== Sus scrofa ATG16L1 (Autophagy related 16 like 1) ==

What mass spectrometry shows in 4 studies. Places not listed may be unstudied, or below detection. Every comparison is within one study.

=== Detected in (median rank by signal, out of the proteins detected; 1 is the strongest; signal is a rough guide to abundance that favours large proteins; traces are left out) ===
pituitary gland | no. 3500 of 6400 (1 study)
caudate nucleus | no. 3300 of 5100 (1 study)
pancreas | no. 3900 of 6500 (2 studies, 3800 to 4100)